**PE 41:6**

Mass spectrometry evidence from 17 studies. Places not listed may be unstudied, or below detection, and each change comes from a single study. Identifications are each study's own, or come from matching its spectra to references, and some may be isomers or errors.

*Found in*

kidney (Mus musculus)  3 studies
retina (Mus musculus)  3 studies
liver (Mus musculus)  2 studies
skeletal muscle (Mus musculus)  2 studies
basal ganglia (Mus musculus)  2 studies
cerebellum (Mus musculus)  2 studies
cerebral cortex (Mus musculus)  2 studies
hippocampus (Mus musculus)  2 studies
hypothalamus (Mus musculus)  2 studies
medulla (Mus musculus)  2 studies
midbrain (Mus musculus)  2 studies
olfactory bulb (Mus musculus)  2 studies
pons (Mus musculus)  2 studies
thalamus (Mus musculus)  2 studies
heart (Mus musculus)  2 studies
shoot (Arabidopsis thaliana)  1 study
Huh7 cells (Homo sapiens)  1 study
Huh-7 Lok cells (Homo sapiens)  1 study
prostate (Homo sapiens)  1 study
frontal cortex (Homo sapiens)  1 study
brown adipose tissue (Mus musculus)  1 study
eye (Mus musculus)  1 study
small intestine (Mus musculus)  1 study
sciatic nerve (Mus musculus)  1 study
blood plasma (Mus musculus)  1 study
lung (Mus musculus)  1 study
supraspinatus muscle (Rattus norvegicus)  1 study

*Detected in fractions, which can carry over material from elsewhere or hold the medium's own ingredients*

frontal cortex, extracellular vesicles (Homo sapiens)  1 study
gastrocnemius muscle, mitochondria (Rattus norvegicus)  1 study

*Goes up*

prostate cancer vs adjacent benign tissue [prostate tissue from prostate cancer patients]: 1.8x (n=48)

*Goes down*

high fat diet vs control diet, in CHCHD10 S55L heterozygous mice [heart of 75-day-old mice]: 2.3x (n=8)
high fat diet vs control diet, in wild-type mice [heart of 75-day-old mice]: 2.1x (n=8)
mdx/mTR vs wild type [tibialis anterior muscle of mice]: 1.5x (n=6)
30 days after rotator cuff tear vs before tear [left supraspinatus muscle of rats]: 2.3x (n=5)
10 days after rotator cuff tear vs before tear [left supraspinatus muscle of rats]: 1.9x (n=5)
60 days after rotator cuff tear vs before tear [left supraspinatus muscle of rats]: 2.5x (n=5)